Drosophila melanogaster Bacchus (Bacc)

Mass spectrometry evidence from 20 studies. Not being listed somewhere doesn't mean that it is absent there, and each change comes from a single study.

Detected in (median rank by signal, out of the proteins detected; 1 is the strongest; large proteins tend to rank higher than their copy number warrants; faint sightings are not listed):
• prepupa  rank 80 of 6900 (1 study)
• S2 cells (Drosophila melanogaster with Cricket paralysis virus)  rank 94 of 1400 (1 study)
• S2 cells  rank 130 of 1400 (1 study)
• head  rank 290 of 4600 (4 studies, 210 to 500)
• S2R+ cells  rank 320 of 4200 (1 study)
• larva  rank 410 of 5100 (2 studies, 120 to 700)
• midgut  rank 470 of 2400 (1 study)
• whole body  rank 570 of 3100 (3 studies, 500 to 740)
• preblastoderm embryo extract  rank 550 of 2500 (1 study)
• embryo  rank 470 of 1600 (1 study)
• flight muscle  rank 720 of 2200 (1 study)
• male accessory gland  rank 680 of 1500 (1 study)
• female reproductive tract  rank 930 of 1700 (1 study)
• testis  rank 1800 of 5700 (1 study)

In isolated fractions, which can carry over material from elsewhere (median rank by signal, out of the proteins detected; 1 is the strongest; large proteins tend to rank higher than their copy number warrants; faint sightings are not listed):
• L2-4 cells, final pellet  rank 29 of 3300 (1 study)
• L2-4 cells, cytoplasm  rank 94 of 3300 (1 study)
• L2-4 cells, soluble nuclear extract  rank 120 of 3800 (1 study)
• L2-4 cells, chromatin  rank 120 of 3400 (1 study)
• L2-4 cells, membranes  rank 140 of 3900 (1 study)
• brain, mitochondria  rank 150 of 2000 (1 study)

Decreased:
• POLγ exonuclease-deficient mtDNA mutator vs tamas wild-type control, in fat body of third instar Drosophila melanogaster larvae: 1.7-fold (n=4)

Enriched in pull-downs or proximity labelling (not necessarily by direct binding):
• cytosolic V5-TurboID vs lacZ without TurboID, in NeutrAvidin pull-downs of biotinylated proteins from fat body of Drosophila melanogaster larvae 6 h after wing imaginal disc ablation: quantified only in cytosolic V5-TurboID (n=3)
• poly(A:U) vs poly(U), in nucleic acid affinity pull-downs from lysates of Drosophila melanogaster S2 cells: 2.4-fold (n=3)